## PA14_38040, Putative transcriptional regulator, AraC family, Pseudomonas aeruginosa

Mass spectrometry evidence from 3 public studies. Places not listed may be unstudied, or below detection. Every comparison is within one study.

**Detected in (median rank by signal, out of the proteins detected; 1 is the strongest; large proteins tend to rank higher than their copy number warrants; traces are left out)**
• cultured cells [#2200 of 3600 (2 studies, 1900 to 2500)]

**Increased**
• 6 h vs 1 h of growth — Pseudomonas aeruginosa PA14 liquid cultures — 1.7× (n=4)

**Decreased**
• nutrient-replete growth vs 48 h nitrogen starvation — Pseudomonas aeruginosa UCBPP-PA14 cells in MOPS minimal medium — 1.8× (n=4)